SCO0769, Oxidoreductase in Streptomyces coelicolor

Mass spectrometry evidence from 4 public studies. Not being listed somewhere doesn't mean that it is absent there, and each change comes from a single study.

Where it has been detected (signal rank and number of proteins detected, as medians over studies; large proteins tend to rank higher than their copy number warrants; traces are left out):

  cultured cells | #950 of 1900 (4 studies, 350 to 1100)

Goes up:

  65 h vs 33 h after inoculation (after vs before phosphate depletion), in mycelium of Streptomyces coelicolor M1152 from batch fermentations: 1.7x (n=3)
  strain 2H1I vs wild type, in Streptomyces coelicolor colonies grown on SFM agar: 2.3x (n=3)
  strain 9H1A vs wild type, in Streptomyces coelicolor colonies grown on SFM agar: 2x (n=3)